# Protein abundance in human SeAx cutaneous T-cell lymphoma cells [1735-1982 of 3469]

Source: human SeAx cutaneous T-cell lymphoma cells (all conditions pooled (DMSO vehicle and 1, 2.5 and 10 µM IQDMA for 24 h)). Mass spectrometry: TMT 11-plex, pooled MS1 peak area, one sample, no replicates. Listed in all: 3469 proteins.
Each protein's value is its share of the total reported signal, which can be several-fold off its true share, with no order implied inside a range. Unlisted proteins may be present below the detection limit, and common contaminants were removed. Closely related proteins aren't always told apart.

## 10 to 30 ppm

| Symbol | Name |
| --- | --- |
| ABCD3 | ATP-binding cassette sub-family D member 3 |
| ACAA1 | 3-ketoacyl-CoA thiolase, peroxisomal |
| ACOT13 | Acyl-coenzyme A thioesterase 13 |
| ACYP1 | Acylphosphatase-1 |
| ADPGK | ADP-dependent glucokinase |
| AGK | Acylglycerol kinase, mitochondrial |
| AGO2 | Protein argonaute-2 |
| AGPAT3 | 1-acyl-sn-glycerol-3-phosphate acyltransferase gamma |
| AHCYL1 | S-adenosylhomocysteine hydrolase-like protein 1 |
| AK6 | Adenylate kinase isoenzyme 6 |
| AKAP13 | A-kinase anchor protein 13 |
| AKAP8 | A-kinase anchor protein 8 |
| ALDH16A1 | Aldehyde dehydrogenase family 16 member A1 |
| ALDH5A1 | Succinate-semialdehyde dehydrogenase, mitochondrial |
| APOBEC3B | DNA dC->dU-editing enzyme APOBEC-3B |
| ARFGAP3 | ADP-ribosylation factor GTPase-activating protein 3 |
| ARID1A | AT-rich interactive domain-containing protein 1A |
| ARMT1 | Damage-control phosphatase ARMT1 |
| ARPP19 | cAMP-regulated phosphoprotein 19 |
| ATF1 | Cyclic AMP-dependent transcription factor ATF-1 |
| ATG2A | Autophagy-related protein 2 homolog A |
| ATP5MK | ATP synthase F(0) complex subunit k, mitochondrial |
| ATP6V1H | V-type proton ATPase subunit H |
| BACC1 | BPTF-associated chromatin complex component 1 |
| BPTF | Nucleosome-remodeling factor subunit BPTF |
| BRD2 | Bromodomain-containing protein 2 |
| BTF3L4 | Transcription factor BTF3 homolog 4 |
| BUD31 | Protein BUD31 homolog |
| BYSL | Bystin |
| C5orf22 | UPF0489 protein C5orf22 |
| CBX1 | Chromobox protein homolog 1 |
| CCDC134 | Coiled-coil domain-containing protein 134 |
| CD2BP2 | CD2 antigen cytoplasmic tail-binding protein 2 |
| CDK2 | Cyclin-dependent kinase 2 |
| CGN | Cingulin |
| CHAF1B | Chromatin assembly factor 1 subunit B |
| CHAMP1 | Chromosome alignment-maintaining phosphoprotein 1 |
| CHCHD2 | Coiled-coil-helix-coiled-coil-helix domain-containing protein 2 |
| CHMP2A | Charged multivesicular body protein 2a |
| CLINT1 | Clathrin interactor 1 |
| CLPTM1L | Lipid scramblase CLPTM1L |
| COIL | Coilin |
| COLGALT1 | Procollagen galactosyltransferase 1 |
| COPS3 | COP9 signalosome complex subunit 3 |
| COPS6 | COP9 signalosome complex subunit 6 |
| CREB1 | Cyclic AMP-responsive element-binding protein 1 |
| CRLF3 | Cytokine receptor-like factor 3 |
| CSTF1 | Cleavage stimulation factor subunit 1 |
| CTSB | Cathepsin B |
| CUL1 | Cullin-1 |
| CZIB | CXXC motif containing zinc binding protein |
| DAP3 | Small ribosomal subunit protein mS29 |
| DCAF7 | DDB1- and CUL4-associated factor 7 |
| DCP1A | mRNA-decapping enzyme 1A |
| DCTN3 | Dynactin subunit 3 |
| DDRGK1 | DDRGK domain-containing protein 1 |
| DDX20 | Probable ATP-dependent RNA helicase DDX20 |
| DDX27 | Probable ATP-dependent RNA helicase DDX27 |
| DDX56 | Probable ATP-dependent RNA helicase DDX56 |
| DEF6 | Differentially expressed in FDCP 6 homolog |
| DHPS | Deoxyhypusine synthase |
| DHX36 | ATP-dependent DNA/RNA helicase DHX36 |
| DR1 | Protein Dr1 |
| DUSP12 | Dual specificity protein phosphatase 12 |
| EIF2B2 | Translation initiation factor eIF2B subunit beta |
| EIF4A2 | Eukaryotic initiation factor 4A-II |
| ELP1 | Elongator complex protein 1 |
| ESF1 | ESF1 homolog |
| FAF1 | FAS-associated factor 1 |
| FAM234B | Protein FAM234B |
| FANCI | Fanconi anemia group I protein |
| FKBP2 | Peptidyl-prolyl cis-trans isomerase FKBP2 |
| FNTA | Protein farnesyltransferase/geranylgeranyltransferase type-1 subunit alpha |
| GABPA | GA-binding protein alpha chain |
| GADD45GIP1 | Large ribosomal subunit protein mL64 |
| GBP2 | Guanylate-binding protein 2 |
| GCLM | Glutamate--cysteine ligase regulatory subunit |
| GEMIN5 | Gem-associated protein 5 |
| GGPS1 | Geranylgeranyl pyrophosphate synthase |
| GLG1 | Golgi apparatus protein 1 |
| GLYR1 | Cytokine-like nuclear factor N-PAC |
| GNA13 | Guanine nucleotide-binding protein subunit alpha-13 |
| GNAI3 | Guanine nucleotide-binding protein G(i) subunit alpha-3 |
| GNB2 | Guanine nucleotide-binding protein G(I)/G(S)/G(T) subunit beta-2 |
| GNL2 | Nucleolar GTP-binding protein 2 |
| GPATCH4 | G patch domain-containing protein 4 |
| GRHPR | Glyoxylate reductase/hydroxypyruvate reductase |
| GTF2F1 | General transcription factor IIF subunit 1 |
| HEXIM1 | Protein HEXIM1 |
| HLA-H | Putative HLA class I histocompatibility antigen, alpha chain H |
| HPF1 | Histone PARylation factor 1 |
| IKBKG | NF-kappa-B essential modulator |
| ILKAP | Integrin-linked kinase-associated serine/threonine phosphatase 2C |
| INTS3 | Integrator complex subunit 3 |
| JMJD6 | Bifunctional arginine demethylase and lysyl-hydroxylase JMJD6 |
| JPT2 | Jupiter microtubule associated homolog 2 |
| KGD4 | Alpha-ketoglutarate dehydrogenase component 4 |
| KIF1B | Kinesin-like protein KIF1B |
| KRI1 | Protein KRI1 homolog |
| LAMTOR1 | Ragulator complex protein LAMTOR1 |
| LARP4 | La-related protein 4 |
| LARP4B | La-related protein 4B |
| LRRC1 | Leucine-rich repeat-containing protein 1 |
| LUC7L | Putative RNA-binding protein Luc7-like 1 |
| LYPLAL1 | Lysophospholipase-like protein 1 |
| MAGED2 | Melanoma-associated antigen D2 |
| MAP1S | Microtubule-associated protein 1S |
| MAP2K3 | Dual specificity mitogen-activated protein kinase kinase 3 |
| MCCC2 | Methylcrotonoyl-CoA carboxylase beta chain, mitochondrial |
| METTL13 | eEF1A lysine and N-terminal methyltransferase |
| MGAT1 | Alpha-1,3-mannosyl-glycoprotein 2-beta-N-acetylglucosaminyltransferase |
| MLEC | Malectin |
| MMS19 | MMS19 nucleotide excision repair protein homolog |
| MORC3 | MORC family CW-type zinc finger protein 3 |
| MPHOSPH10 | U3 small nucleolar ribonucleoprotein protein MPP10 |
| MRE11 | Double-strand break repair protein MRE11 |
| MRPL1 | Large ribosomal subunit protein uL1m |
| MRPL13 | Large ribosomal subunit protein uL13m |
| MRPL4 | Large ribosomal subunit protein uL4m |
| MRPL41 | Large ribosomal subunit protein mL41 |
| MRPL46 | Large ribosomal subunit protein mL46 |
| MRPL49 | Large ribosomal subunit protein mL49 |
| MRPL50 | Large ribosomal subunit protein mL50 |
| MRPS17 | Small ribosomal subunit protein uS17m |
| MSI2 | RNA-binding protein Musashi homolog 2 |
| MTCH2 | Mitochondrial carrier homolog 2 |
| MTX2 | Metaxin-2 |
| MVP | Major vault protein |
| MYO6 | Unconventional myosin-VI |
| NACC1 | Nucleus accumbens-associated protein 1 |
| NDUFA2 | NADH dehydrogenase [ubiquinone] 1 alpha subcomplex subunit 2 |
| NDUFA8 | NADH dehydrogenase [ubiquinone] 1 alpha subcomplex subunit 8 |
| NDUFB9 | NADH dehydrogenase [ubiquinone] 1 beta subcomplex subunit 9 |
| NDUFS6 | NADH dehydrogenase [ubiquinone] iron-sulfur protein 6, mitochondrial |
| NELFB | Negative elongation factor B |
| NFATC2 | Nuclear factor of activated T-cells, cytoplasmic 2 |
| NFS1 | Cysteine desulfurase |
| NFU1 | NFU1 iron-sulfur cluster scaffold homolog, mitochondrial |
| NHP2 | H/ACA ribonucleoprotein complex subunit 2 |
| NOC2L | Nucleolar complex protein 2 homolog |
| NOP14 | Nucleolar protein 14 |
| NPC2 | NPC intracellular cholesterol transporter 2 |
| NPM3 | Nucleoplasmin-3 |
| NUDT1 | Oxidized purine nucleoside triphosphate hydrolase |
| NUP133 | Nuclear pore complex protein Nup133 |
| NUP54 | Nucleoporin p54 |
| NUSAP1 | Nucleolar and spindle-associated protein 1 |
| NXF1 | Nuclear RNA export factor 1 |
| OGA | Protein O-GlcNAcase |
| OSBPL8 | Oxysterol-binding protein-related protein 8 |
| PAFAH1B2 | Platelet-activating factor acetylhydrolase IB subunit alpha2 |
| PAG1 | Phosphoprotein associated with glycosphingolipid-enriched microdomains 1 |
| PALLD | Palladin |
| PALS2 | Protein PALS2 |
| PDLIM1 | PDZ and LIM domain protein 1 |
| PGRMC1 | Membrane-associated progesterone receptor component 1 |
| PHPT1 | 14 kDa phosphohistidine phosphatase |
| PLAA | Phospholipase A-2-activating protein |
| PLIN2 | Perilipin-2 |
| PNO1 | RNA-binding protein PNO1 |
| POGLUT1 | Protein O-glucosyltransferase 1 |
| POGZ | Pogo transposable element with ZNF domain |
| POLB | DNA polymerase beta |
| POLDIP3 | Polymerase delta-interacting protein 3 |
| POLR1E | DNA-directed RNA polymerase I subunit RPA49 |
| POLR1F | DNA-directed RNA polymerase I subunit RPA43 |
| PPP1R14B | Protein phosphatase 1 regulatory subunit 14B |
| PPP1R2 | Protein phosphatase inhibitor 2 |
| PPP3R1 | Calcineurin subunit B type 1 |
| PRKAA1 | 5'-AMP-activated protein kinase catalytic subunit alpha-1 |
| PRKCB | Protein kinase C beta type |
| PRKRA | Interferon-inducible double-stranded RNA-dependent protein kinase activator A |
| PRPS2 | Ribose-phosphate pyrophosphokinase 2 |
| PSME3IP1 | PSME3-interacting protein |
| PSPH | Phosphoserine phosphatase |
| PTCD3 | Small ribosomal subunit protein mS39 |
| PTPN11 | Tyrosine-protein phosphatase non-receptor type 11 |
| PUM3 | Pumilio homolog 3 |
| PUS1 | Pseudouridylate synthase 1 homolog |
| RAB2A | Ras-related protein Rab-2A |
| RAP1A | Ras-related protein Rap-1A |
| RAP2C | Ras-related protein Rap-2c |
| RBBP5 | Retinoblastoma-binding protein 5 |
| RBIS | Ribosomal biogenesis factor |
| RBM28 | RNA-binding protein 28 |
| RBM42 | RNA-binding protein 42 |
| RBM6 | RNA-binding protein 6 |
| RCC1 | Regulator of chromosome condensation |
| RFX5 | DNA-binding protein RFX5 |
| RIPK1 | Receptor-interacting serine/threonine-protein kinase 1 |
| RNF40 | E3 ubiquitin-protein ligase BRE1B |
| RPAP3 | RNA polymerase II-associated protein 3 |
| RPF2 | Ribosome production factor 2 homolog |
| RPIA | Ribose-5-phosphate isomerase |
| RPL7L1 | Ribosomal protein uL30-like |
| RPS6KA1 | Ribosomal protein S6 kinase alpha-1 |
| RRP1 | Ribosomal RNA processing protein 1 homolog A |
| RRP15 | RRP15-like protein |
| SAMHD1 | Deoxynucleoside triphosphate triphosphohydrolase SAMHD1 |
| SCAF4 | SR-related and CTD-associated factor 4 |
| SDAD1 | Protein SDA1 homolog |
| SDF4 | 45 kDa calcium-binding protein |
| SEC24A | Protein transport protein Sec24A |
| SF3B5 | Splicing factor 3B subunit 5 |
| SGPL1 | Sphingosine-1-phosphate lyase 1 |
| SKIC3 | Superkiller complex protein 3 |
| SLC16A3 | Monocarboxylate transporter 4 |
| SLC25A6 | ADP/ATP translocase 3 |
| SMNDC1 | Survival of motor neuron-related-splicing factor 30 |
| SNAP29 | Synaptosomal-associated protein 29 |
| SNRPC | U1 small nuclear ribonucleoprotein C |
| SORD | Sorbitol dehydrogenase |
| SPAG5 | Sperm-associated antigen 5 |
| SPAG9 | C-Jun-amino-terminal kinase-interacting protein 4 |
| SPC24 | Kinetochore protein Spc24 |
| SPCS2 | Signal peptidase complex subunit 2 |
| SRSF4 | Serine/arginine-rich splicing factor 4 |
| STAG1 | Cohesin subunit SA-1 |
| STAU2 | Double-stranded RNA-binding protein Staufen homolog 2 |
| STK39 | STE20/SPS1-related proline-alanine-rich protein kinase |
| STK4 | Serine/threonine-protein kinase 4 |
| SURF4 | Surfeit locus protein 4 |
| SUZ12 | Polycomb protein SUZ12 |
| TARS2 | Threonine--tRNA ligase, mitochondrial |
| TASOR | Protein TASOR |
| THOC3 | THO complex subunit 3 |
| TIA1 | Cytotoxic granule associated RNA binding protein TIA1 |
| TK1 | Thymidine kinase, cytosolic |
| TM9SF2 | Transmembrane 9 superfamily member 2 |
| TMEM33 | Transmembrane protein 33 |
| TMEM43 | Transmembrane protein 43 |
| TMX3 | Protein disulfide-isomerase TMX3 |
| TRABD | TraB domain-containing protein |
| TRADD | Tumor necrosis factor receptor type 1-associated DEATH domain protein |
| TSFM | Elongation factor Ts, mitochondrial |
| TSNAX | Translin-associated protein X |
| TXNDC9 | Thioredoxin domain-containing protein 9 |
| UBE2C | Ubiquitin-conjugating enzyme E2 C |
| UBE3A | Ubiquitin-protein ligase E3A |
| UBQLN4 | Ubiquilin-4 |
| UCK2 | Uridine-cytidine kinase 2 |
| UNC45A | Protein unc-45 homolog A |
| USP15 | Ubiquitin carboxyl-terminal hydrolase 15 |
| VPS4B | Vacuolar protein sorting-associated protein 4B |
| WDR18 | WD repeat-containing protein 18 |
| WDR36 | WD repeat-containing protein 36 |
| YKT6 | Synaptobrevin homolog YKT6 |
| ZC2HC1A | Zinc finger C2HC domain-containing protein 1A |